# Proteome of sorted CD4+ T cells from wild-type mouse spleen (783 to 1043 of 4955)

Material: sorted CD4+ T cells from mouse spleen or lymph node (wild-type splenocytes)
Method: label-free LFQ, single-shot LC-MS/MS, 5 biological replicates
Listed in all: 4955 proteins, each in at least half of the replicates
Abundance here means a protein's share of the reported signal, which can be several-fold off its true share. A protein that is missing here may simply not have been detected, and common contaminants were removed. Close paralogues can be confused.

Rank	Gene	Amount (%)	Seen in
783	Sdhb	0.022	5/5
784	Wars1	0.022	5/5
785	Dnmt1	0.022	5/5
786	Rps26	0.022	5/5
787	Eif5	0.022	5/5
788	Pdhb	0.022	5/5
789	Chmp4b	0.022	5/5
790	Plaa	0.022	5/5
791	Galk2	0.022	5/5
792	Rps10	0.022	5/5
793	Blvra	0.022	5/5
794	Isoc2a	0.022	5/5
795	Znf207	0.022	5/5
796	Ddx19a	0.022	5/5
797	Anxa7	0.022	5/5
798	Chd2	0.022	5/5
799	Immt	0.022	5/5
800	Rap1gds1	0.022	5/5
801	Clint1	0.022	5/5
802	Pdia6	0.022	5/5
803	Glod4	0.022	5/5
804	Prpf4	0.022	5/5
805	Nup160	0.022	5/5
806	Ilf3	0.022	5/5
807	Pmm2	0.022	5/5
808	Snrpf	0.022	5/5
809	Son	0.022	5/5
810	Aars1	0.022	5/5
811	Crlf3	0.022	5/5
812	Gimap9	0.022	5/5
813	Arcn1	0.022	5/5
814	Sumo1	0.021	5/5
815	Rpa2	0.021	5/5
816	Ndufa10	0.021	5/5
817	Supt6h	0.021	5/5
818	Gbp2	0.021	5/5
819	Txndc5	0.021	5/5
820	Eif4h	0.021	5/5
821	Gls	0.021	5/5
822	Sart3	0.021	5/5
823	Ppm1g	0.021	5/5
824	Ndufv1	0.021	5/5
825	Stag2	0.021	5/5
826	Coro1c	0.021	5/5
827	Ppp1r12a	0.021	5/5
828	Gvin1	0.021	5/5
829	Apeh	0.021	5/5
830	Fam107b	0.021	5/5
831	Eif4g1	0.021	5/5
832	Hars1	0.021	5/5
833	Npepps	0.021	5/5
834	Eif3h	0.021	5/5
835	Srsf10	0.021	5/5
836	Tuba4a	0.021	5/5
837	Psmc6	0.02	5/5
838	Cnot1	0.02	5/5
839	Hadh	0.02	5/5
840	Psmb7	0.02	5/5
841	Rnpep	0.02	5/5
842	Sugt1	0.02	5/5
843	Uso1	0.02	5/5
844	Snrpa	0.02	5/5
845	Prkacb	0.02	5/5
846	Umps	0.02	5/5
847	Ide	0.02	5/5
848	Rpl26	0.02	5/5
849	Sh3gl1	0.02	5/5
850	Top1	0.02	5/5
851	Hexb	0.02	5/5
852	Acaa1a	0.02	5/5
853	Dnajc8	0.02	5/5
854	Arhgef6	0.02	5/5
855	Rnf213	0.02	5/5
856	Rsu1	0.02	5/5
857	Ilf2	0.02	5/5
858	Rpl23	0.02	5/5
859	Acadvl	0.02	5/5
860	Vps4b	0.02	5/5
861	Lypla1	0.02	5/5
862	Tomm34	0.02	5/5
863	Ddx39a	0.02	5/5
864	Fen1	0.02	5/5
865	Psmd5	0.02	5/5
866	Trnt1	0.02	5/5
867	Fis1	0.02	5/5
868	Ptk2b	0.02	5/5
869	Dctn1	0.02	5/5
870	Csnk2b	0.02	5/5
871	Akap8	0.02	5/5
872	Add3	0.02	5/5
873	Farsa	0.02	5/5
874	Casp3	0.02	5/5
875	Gnb2	0.02	5/5
876	Rcc1	0.02	5/5
877	Gnl1	0.02	5/5
878	Ptpa	0.02	5/5
879	Purb	0.019	5/5
880	Rigi	0.019	5/5
881	Psmd14	0.019	5/5
882	Pura	0.019	5/5
883	Myg1	0.019	5/5
884	Glyr1	0.019	5/5
885	Cacybp	0.019	5/5
886	Sec24c	0.019	5/5
887	Zyx	0.019	5/5
888	Rps6ka1	0.019	5/5
889	Gltp	0.019	5/5
890	Tap1	0.019	5/5
891	Kcnab2	0.019	5/5
892	Dctn2	0.019	5/5
893	Nmi	0.019	5/5
894	Uchl3/Uchl4	0.019	5/5
895	Tsnax	0.019	5/5
896	Khdrbs1	0.019	5/5
897	Igkc	0.019	5/5
898	Hdhd5	0.019	5/5
899	Eif3d	0.019	5/5
900	Gars1	0.019	5/5
901	Gcn1	0.019	5/5
902	Ndufa8	0.019	5/5
903	Dlst	0.019	5/5
904	Mecp2	0.019	5/5
905	Yars1	0.019	5/5
906	Mpo	0.019	5/5
907	Nup210	0.019	5/5
908	Ppp6c	0.019	5/5
909	Phf5a	0.019	5/5
910	Trap1	0.019	5/5
911	Raly	0.019	5/5
912	Nme1	0.019	5/5
913	Ndufa4	0.019	5/5
914	Cstb	0.019	5/5
915	Sf3b4	0.019	5/5
916	Atp5pf	0.019	5/5
917	Arih1	0.019	5/5
918	Oat	0.019	5/5
919	Uqcrfs1	0.018	5/5
920	Rpl24	0.018	5/5
921	Sephs1	0.018	5/5
922	Cdk11b	0.018	5/5
923	Parp3	0.018	5/5
924	Niban1	0.018	5/5
925	Cab39	0.018	5/5
926	Npepl1	0.018	5/5
927	Brd4	0.018	5/5
928	Mndal	0.018	5/5
929	Suclg2	0.018	5/5
930	Rpl29	0.018	5/5
931	Bphl	0.018	5/5
932	Eloc	0.018	5/5
933	Napa	0.018	5/5
934	Thumpd1	0.018	5/5
935	Anp32e	0.018	5/5
936	Phpt1	0.018	5/5
937	Ogt	0.018	5/5
938	Prkcb	0.018	5/5
939	Ndufab1	0.018	5/5
940	Ehd1	0.018	5/5
941	Iars2	0.018	5/5
942	Diaph1	0.018	5/5
943	Rgs10	0.018	5/5
944	Ap2a1	0.018	5/5
945	Fkbp5	0.018	5/5
946	Sf3a2	0.018	5/5
947	Idh3b	0.018	5/5
948	Nup153	0.018	5/5
949	Polr2b	0.018	5/5
950	Dnm1l	0.018	5/5
951	Rab7a	0.018	5/5
952	Cpsf2	0.018	5/5
953	Prep	0.018	5/5
954	Gar1	0.018	5/5
955	Glrx3	0.018	5/5
956	Vrk1	0.017	5/5
957	Clta	0.017	5/5
958	Pspc1	0.017	5/5
959	Eif3k	0.017	5/5
960	Lsm8	0.017	5/5
961	Hsd17b4	0.017	5/5
962	Heatr1	0.017	5/5
963	Ewsr1	0.017	5/5
964	Brcc3	0.017	5/5
965	H2-Q7/H2-Q9	0.017	5/5
966	Rpl22	0.017	5/5
967	Etf1	0.017	5/5
968	Psmd8	0.017	5/5
969	Tmsb10	0.017	5/5
970	Bdh1	0.017	5/5
971	Pck2	0.017	5/5
972	Bin1	0.017	5/5
973	Calu	0.017	5/5
974	Pds5a	0.017	5/5
975	Tbl1x	0.017	5/5
976	Fdxr	0.017	5/5
977	Sf3b5	0.017	5/5
978	Mcm5	0.017	5/5
979	Rps28	0.017	5/5
980	U2surp	0.017	5/5
981	Wdr43	0.017	5/5
982	Hnrnph2	0.017	5/5
983	Dbi	0.017	5/5
984	Rpl19	0.017	5/5
985	Ndufs2	0.017	5/5
986	Crkl	0.017	5/5
987	Psmb9	0.017	5/5
988	Cyc1	0.017	5/5
989	Ppp1r7	0.017	5/5
990	Spr	0.017	5/5
991	Snx5	0.017	5/5
992	Atp6v1b2	0.017	5/5
993	Aip	0.017	5/5
994	Tars1	0.017	5/5
995	Nup85	0.017	5/5
996	Acadm	0.017	5/5
997	Cstf2	0.017	5/5
998	Chuk	0.017	5/5
999	Eif4a2	0.017	5/5
1000	Eif6	0.017	5/5
1001	Idh3g	0.016	5/5
1002	Was	0.016	5/5
1003	Usp14	0.016	5/5
1004	Cox7a2	0.016	5/5
1005	Cops2	0.016	5/5
1006	Grk2	0.016	5/5
1007	Snrpa1	0.016	5/5
1008	Eif5b	0.016	5/5
1009	Pdcd10	0.016	5/5
1010	Dgka	0.016	5/5
1011	Gfus	0.016	5/5
1012	Nup54	0.016	5/5
1013	Sfxn3	0.016	5/5
1014	Rps23	0.016	5/5
1015	Uba6	0.016	5/5
1016	Cpsf3	0.016	5/5
1017	Pdcd6	0.016	5/5
1018	Slc25a11	0.016	5/5
1019	Ndufa9	0.016	5/5
1020	Lsm3	0.016	5/5
1021	Uqcrq	0.016	5/5
1022	Ctsa	0.016	5/5
1023	Ifi204	0.016	5/5
1024	Mars1	0.016	5/5
1025	Ap2b1	0.016	5/5
1026	Afg2a	0.016	5/5
1027	Mrpl12	0.016	5/5
1028	Eif3g	0.016	5/5
1029	Gpx4	0.016	5/5
1030	Bcas2	0.016	5/5
1031	Sh3bp1	0.016	5/5
1032	Map2k2	0.016	5/5
1033	Alox15	0.016	4/5
1034	Casp1	0.016	5/5
1035	Rad23b	0.016	5/5
1036	Bop1	0.016	5/5
1037	Rad21	0.016	5/5
1038	Vdac3	0.016	5/5
1039	Aimp1	0.016	5/5
1040	Dnajc9	0.016	5/5
1041	Prpsap2	0.016	5/5
1042	Cox4i1	0.016	5/5
1043	Msh6	0.016	5/5